# Signal peptidase complex subunit 3 (PF3D7_0904400) in Plasmodium falciparum [Q8I3A5]

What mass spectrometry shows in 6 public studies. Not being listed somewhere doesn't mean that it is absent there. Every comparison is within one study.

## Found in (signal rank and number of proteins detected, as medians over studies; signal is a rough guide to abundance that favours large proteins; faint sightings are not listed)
* stage V gametocytes: #220 of 2300 (1 study)
* gametocytes: #410 of 4300 (1 study)
* asexual blood stage (Plasmodium falciparum with Homo sapiens): #1300 of 5900 (1 study)
* cultured cells: #1200 of 3800 (2 studies, 1000 to 1300)
* cultured cells (Plasmodium falciparum with Homo sapiens): #1300 of 2500 (1 study)

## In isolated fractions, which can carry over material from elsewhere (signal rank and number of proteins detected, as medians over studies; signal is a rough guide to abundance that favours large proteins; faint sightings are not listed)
* gametocytes, 35-45% sucrose fraction: #150 of 1700 (1 study)
* gametocytes, 45-60% sucrose fraction: #170 of 1700 (1 study)
* gametocytes, 25-35% sucrose fraction: #300 of 1600 (1 study)